Title: XP_020940050.1 (PDZ and LIM domain protein 7 isoform X11) in Sus scrofa

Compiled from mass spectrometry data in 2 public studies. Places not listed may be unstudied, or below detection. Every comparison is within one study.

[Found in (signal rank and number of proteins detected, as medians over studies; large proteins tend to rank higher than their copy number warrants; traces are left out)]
• triceps brachii muscle  #79 of 950 (1 study)
• biceps femoris muscle  #110 of 910 (1 study)
• skeletal muscle  #220 of 1800 (2 studies, 130 to 320)
• skeletal muscle (thigh)  #220 of 1700 (1 study)
• skeletal muscle (upper arm)  #220 of 1600 (1 study)

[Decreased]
• DMD exon 52 deletion vs wild type, younger than 1 week, in skeletal muscle of domestic pigs: 4.1-fold (n=4)
• DMD exon 52 deletion vs wild type, 4 months old, in skeletal muscle of domestic pigs: 2.1-fold (n=4)